Title: Chromatin partners of an N-terminally truncated Morc3 compared with wild-type Morc3 in mouse embryonic stem cells

Morc3 is a SUMOylated GHKL ATPase that silences endogenous retroviruses, and its N-terminal ATPase domain dimerizes upon ATP binding. Morc3 knockout mouse embryonic stem cells were rescued with either wild-type Morc3-3xFLAG or a mutant with a short N-terminal deletion that impairs this dimerization (deltaN). Crosslinked chromatin was immunoprecipitated with an anti-FLAG antibody so that the proteins co-purifying with each form could be compared.

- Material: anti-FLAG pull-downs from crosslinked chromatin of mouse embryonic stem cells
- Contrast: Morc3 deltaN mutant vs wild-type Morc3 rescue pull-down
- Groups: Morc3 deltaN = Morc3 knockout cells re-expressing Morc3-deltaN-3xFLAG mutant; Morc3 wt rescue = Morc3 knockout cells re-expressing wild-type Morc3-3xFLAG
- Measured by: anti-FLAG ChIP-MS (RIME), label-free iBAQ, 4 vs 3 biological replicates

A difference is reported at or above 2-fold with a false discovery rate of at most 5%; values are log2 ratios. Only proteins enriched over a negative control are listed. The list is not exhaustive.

Of 1589 proteins tested, none was higher and 15 lower in “Morc3 deltaN” than in “Morc3 wt rescue”.

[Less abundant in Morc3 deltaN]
gene,protein_name,log2_ratio,replicates_agreeing
Topors,E3 ubiquitin-protein ligase Topors,-3.1,4/4
Rad54l2,Helicase ARIP4,-2.9,4/4
Pml,Protein PML,-2.9,4/4
Pias2,E3 SUMO-protein ligase PIAS2,-2.6,4/4
Sumo1,Small ubiquitin-related modifier 1,-2.2,4/4
Pias1,E3 SUMO-protein ligase PIAS1,-2.0,4/4
Sumo3,Small ubiquitin-related modifier 3,-1.5,4/4
Hint1,Adenosine 5'-monophosphoramidase HINT1,-1.4,4/4
Sumo2,Small ubiquitin-related modifier 2,-1.4,4/4
Sugt1,Protein SGT1 homolog,-1.4,4/4
Rcor2,REST corepressor 2,-1.3,4/4
Resf1,Retroelement silencing factor 1,-1.3,4/4
Wdr82,WD repeat-containing protein 82,-1.2,4/4
Atf7ip,Activating transcription factor 7-interacting protein 1,-1.1,4/4
Ddi2,Protein DDI1 homolog 2,-1.1,4/4

The proteins that fall with the truncated Morc3 are dominated by the SUMO system: Sumo1, Sumo2 and Sumo3, the SUMO ligases Pias1 and Pias2, Topors and Pml. The retrovirus-silencing factors Atf7ip and Resf1 are also reduced. The two rescue lines are separately derived clones, so a few changes may reflect clone differences rather than the mutation.